Title: Small molecules in the culture supernatant of wild-type Escherichia coli MG1655 grown in LB

Wild-type Escherichia coli K-12 strain MG1655, a commensal laboratory strain, was grown in LB broth and subcultured to mid-exponential phase (OD600 of 0.5). The cell-free supernatant was extracted with methanol and profiled by hydrophilic-interaction LC-MS in negative ion mode, which favours acidic and polar compounds. LB is a rich medium made from tryptone and yeast extract, so spent medium contains leftover medium components as well as products released by the bacteria.

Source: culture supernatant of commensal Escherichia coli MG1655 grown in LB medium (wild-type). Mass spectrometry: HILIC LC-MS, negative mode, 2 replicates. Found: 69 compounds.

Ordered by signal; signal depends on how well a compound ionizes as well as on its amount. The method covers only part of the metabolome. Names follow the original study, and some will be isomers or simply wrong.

Succinic acid; Pyroglutamic acid; Uracil; Fumaric acid; Hypoxanthine; Glutamic acid; Xanthine; Glutaric acid; Nicotinic acid; Arginine; Adipic acid; Glutathione.
Histidine; Uridine; Inosine; N-Acetylleucine; Fucose; N-Acetylalanine; Adenine; Ketoleucine; Pantothenic acid; Aspartic acid; Pyruvic acid; Guanine.
N-Acetylglycine; N-Acetylmethionine; 4-Hydroxybenzoic acid; Methionine; 4-Acetamidobutanoic acid; 3-Hydroxybutyric acid; Ophthalmic acid; NAD+; Indoleacetic acid; 10-Hydroxydecanoic acid; N-Formylglycine; Pyruvaldehyde.
Phenylalanine: detected in 1 of 2; Threonine; Tyrosine; Isoleucine; N-Acetylaspartic acid; N-Acetylphenylalanine; 3-Hydroxyanthranilic acid; Ornithine; Isobutyric acid; cGMP: detected in 1 of 2; Thymidine; 3-Hydroxyphenylacetic acid.
Valine; Indolepyruvic acid; Tryptophan: detected in 1 of 2; N-Formylmethionine; N-Acetylglutamic acid; Anthranilic acid; N-Acetylserine; Glutamine; Ribose: detected in 1 of 2; N2-Acetyllysine: detected in 1 of 2; Arabinose: detected in 1 of 2; N-Methylglutamic acid.
5-Hydroxytryptophan: detected in 1 of 2; Alanine; Thymine: detected in 1 of 2; 12-Hydroxylauric acid: detected in 1 of 2; Adenosine: detected in 1 of 2; 2,6-Diaminopimelic acid; Glucose 6-phosphate: detected in 1 of 2; UMP: detected in 1 of 2; Glycerol 3-phosphate: detected in 1 of 2.

The nucleobases uracil, hypoxanthine and xanthine are also prominent, and can come both from the yeast extract in LB and from bacterial nucleotide turnover. Because compounds ionize with very different efficiencies, signal ranks are not a direct measure of relative concentration, and this sample cannot separate secreted products from unconsumed medium.